Homo sapiens TBC1D32 Protein broad-minded

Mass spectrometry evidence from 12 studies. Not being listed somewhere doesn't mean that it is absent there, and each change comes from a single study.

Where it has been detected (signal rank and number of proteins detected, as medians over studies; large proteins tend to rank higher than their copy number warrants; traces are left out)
- epidermal keratinocytes	#340 of 3400 (2 studies, 82 to 610)
- induced regulatory T cells	#800 of 3500 (1 study)
- activated CD4+ T cells	#870 of 3400 (1 study)
- SEM cells	#3200 of 8100 (1 study)
- A549 cells	#4200 of 8200 (1 study)
- MDA-MB-468 cells	#6500 of 11000 (1 study)

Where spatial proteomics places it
- cytosol	NCI-H727 cells

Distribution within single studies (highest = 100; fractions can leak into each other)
- A3 cells 100, MOLT-3 cells 83, KARPAS-45 cells 73, P12-ICHIKAWA cells 65, down to HPB-ALL cells 15

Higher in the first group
- human A431 epidermoid carcinoma cells; gefitinib (48 h) vs untreated, both with control siRNA: 1.3-fold (n=3)
- human HEK293T cells; chronic heat stress 39 °C for 4 days vs 37 °C, Hsp90β knockout: 2-fold (n=3)
- human ReNcell neural stem cells differentiated into neurons; day 3 vs day 0 of neuronal induction, 2D culture: 2-fold (n=2)
- human ReNcell neural stem cells differentiated into neurons; day 8 vs day 0 of neuronal induction, 2D culture: 2.8-fold (n=2)
- human ReNcell neural stem cells differentiated into neurons; day 18 vs day 0 of neuronal induction, 2D culture: 2.5-fold (n=2)
- human ReNcell neural stem cells differentiated into neurons; day 3 vs day 0 of neuronal induction, 3D culture: 1.9-fold (n=2); this study has 2 more such comparisons

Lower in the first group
- human HEK293T cells; chronic heat stress 39 °C for 1 day vs 37 °C, Hsp90α knockout: 19-fold (n=3)
- human HEK293T cells; chronic heat stress 39 °C for 4 days vs 37 °C, Hsp90α knockout: 1.9-fold (n=3)

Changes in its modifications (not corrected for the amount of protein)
- S124 phosphorylation (Q96NH3): human BL-2 Burkitt lymphoma cells; 30 min anti-IgM stimulation vs unstimulated, both with DMSO solvent: 1.5-fold lower (n=2)